## N-Feruloyltryptamine

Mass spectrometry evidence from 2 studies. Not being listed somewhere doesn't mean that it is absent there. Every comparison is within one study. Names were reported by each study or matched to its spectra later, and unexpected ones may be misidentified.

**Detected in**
- mother bulb (Corydalis yanhusuo) | 1 study
- son bulb (Corydalis yanhusuo) | 1 study
- leaf (Oryza sativa) | 1 study

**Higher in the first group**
- maturity period vs expansion period, in mother bulbs of field-grown Corydalis yanhusuo: 5.5-fold (n=3)

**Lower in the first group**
- maturity period vs expansion period, in son bulbs of field-grown Corydalis yanhusuo: 4.1-fold (n=3)

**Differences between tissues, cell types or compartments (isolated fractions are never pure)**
- son bulb vs mother bulb, expansion period, in Corydalis yanhusuo: 7.5-fold higher (n=3)
- son bulb vs mother bulb, maturity period, in Corydalis yanhusuo: 3-fold lower (n=3)